Galea extracellular metabolites at day 14 versus day 3 of S. aureus craniotomy infection in mice (HILIC, positive mode)

In this mouse model, a skull bone flap is coated with Staphylococcus aureus USA300 and put back, and a biofilm develops on the bone. The galea, the fibrous scalp layer over the flap, was homogenized at 3 and 14 days after infection. Small molecules were then extracted in methanol from homogenate supernatant that had been cleared of cells.

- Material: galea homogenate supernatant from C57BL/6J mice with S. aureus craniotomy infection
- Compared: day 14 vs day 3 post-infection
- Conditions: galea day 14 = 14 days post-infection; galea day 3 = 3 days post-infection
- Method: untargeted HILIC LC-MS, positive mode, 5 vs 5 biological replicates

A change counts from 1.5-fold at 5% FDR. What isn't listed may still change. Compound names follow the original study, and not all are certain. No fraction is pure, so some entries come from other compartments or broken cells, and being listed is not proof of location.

Of 116 compounds compared, 5 were higher and 9 lower in “galea day 14” than in “galea day 3”.

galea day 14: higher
{"name": "8-Hydroxy-2'-deoxyguanosine", "fold_change": "8.3x", "replicates_agreeing": "5/5"}
{"name": "Hypoxanthine", "fold_change": "2.1x", "replicates_agreeing": "5/5"}
{"name": "Sedoheptulose 7-phosphate", "fold_change": "2x", "replicates_agreeing": "5/5"}
{"name": "2-Acetamidohexanedioic acid", "fold_change": "1.7x", "replicates_agreeing": "5/5"}
{"name": "N-Acetylglucosamine 6-phosphate", "fold_change": "1.6x", "replicates_agreeing": "5/5"}

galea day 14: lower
{"molecule": "IMP", "fold_change": "3.7x", "replicates_agreeing": "5/5"}
{"molecule": "Glutamylserine", "fold_change": "3.4x", "replicates_agreeing": "5/5"}
{"molecule": "Bilirubin", "fold_change": "2.9x", "replicates_agreeing": "5/5"}
{"molecule": "LPC O-18:0", "fold_change": "2.3x", "replicates_agreeing": "5/5"}
{"molecule": "3-Phenylpropionic acid", "fold_change": "2.3x", "replicates_agreeing": "5/5"}
{"molecule": "UMP", "fold_change": "2.2x", "replicates_agreeing": "5/5"}
{"molecule": "CAR 16:0;OH", "fold_change": "2x", "replicates_agreeing": "5/5"}
{"molecule": "N1-Acetylspermidine", "fold_change": "1.9x", "replicates_agreeing": "5/5"}
{"molecule": "N1-Methyl-2-pyridone-5-carboxamide", "fold_change": "1.7x", "replicates_agreeing": "5/5"}

By day 14, 8-hydroxy-2'-deoxyguanosine, a marker of oxidative DNA damage, is higher, as is the purine breakdown product hypoxanthine. IMP and UMP are lower, and bilirubin, a product of heme breakdown, falls as well. Each time point comes from a separately operated group of mice.